Title: Egfl8, Epidermal growth factor-like protein 8 in Mus musculus

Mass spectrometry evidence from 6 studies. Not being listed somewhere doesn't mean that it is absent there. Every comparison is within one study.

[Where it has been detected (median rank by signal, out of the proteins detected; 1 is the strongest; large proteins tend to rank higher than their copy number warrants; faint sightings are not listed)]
• sciatic nerve | rank 4100 of 7000 (3 studies, 2400 to 4700)
• dorsal root ganglion | rank 5300 of 8800 (2 studies, 5100 to 5500)

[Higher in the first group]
• spared nerve injury vs sham surgery, 7 days after — sciatic nerve of 4-week-old female mice — 1.7× (n=6)
• spared nerve injury vs sham surgery, 14 days after — sciatic nerve of 4-week-old female mice — 3.5× (n=5)
• spared nerve injury vs sham surgery, 14 days after — sciatic nerve of 4-week-old male mice — 2.8× (n=6)

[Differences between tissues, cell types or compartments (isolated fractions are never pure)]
• brain capillary fraction vs whole brain lysate — Mus musculus — quantified only in brain capillaries (n=4)